# Phosphatidylglycerophosphatase C (pgpC), Escherichia coli

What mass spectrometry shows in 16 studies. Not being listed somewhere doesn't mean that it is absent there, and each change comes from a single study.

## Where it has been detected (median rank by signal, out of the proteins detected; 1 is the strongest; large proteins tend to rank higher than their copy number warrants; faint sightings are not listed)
cultured cells — no. 1300 of 2300 (7 studies, 970 to 1700)
biofilm — no. 1600 of 2400 (1 study)
cultured cells (Escherichia coli with Escherichia phage hildybeyeler) — no. 1600 of 2400 (1 study)

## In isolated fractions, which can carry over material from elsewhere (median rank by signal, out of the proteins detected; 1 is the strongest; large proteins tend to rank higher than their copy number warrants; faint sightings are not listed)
cultured cells, protein aggregates — no. 470 of 2400 (1 study)

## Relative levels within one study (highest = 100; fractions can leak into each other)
fractions of cultured cells: membrane vesicles, gradient fraction 4 100, membrane vesicles, gradient fraction 5 95, membrane vesicles, gradient fraction 3 83, membrane vesicles, gradient fraction 6 77, down to membrane vesicles 33
fractions of cultured cells: Tris/Triton X-100-soluble fraction 100, Tris/SDS-soluble fraction 77

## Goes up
periplasmic hGH production (DsbA signal peptide) vs empty vector — Escherichia coli W3110 Δrha cells carrying a rhamnose-inducible expression vector, grown in LB — quantified only in DsbA-hGH (n=3)
nitroxoline-resistant mutant M7 vs wild type — Escherichia coli ATCC 25922 grown to early stationary phase in Mueller-Hinton broth — 1.6x (n=4)

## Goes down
K4M* strain vs K4e parental strain, during mevalonate production — engineered formatotrophic Escherichia coli K4 strains carrying the mevalonate pathway plasmid — 2.4x (n=4)

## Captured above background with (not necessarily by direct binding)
phosphohistidine analog probe pull-down vs methyl control probe pull-down — photoaffinity probe streptavidin pull-downs from Escherichia coli K-12 lysate — quantified only in pHis analog probe (n=3)

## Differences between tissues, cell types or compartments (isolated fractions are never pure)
Tris/Triton X-100-soluble fraction vs Tris-soluble fraction — Escherichia coli K-12 MG1655 cells grown in LB to early stationary phase — quantified only in Triton-soluble (n=3)
Tris/SDS-soluble fraction vs Tris-soluble fraction — Escherichia coli K-12 MG1655 cells grown in LB to early stationary phase — quantified only in SDS-soluble (n=3)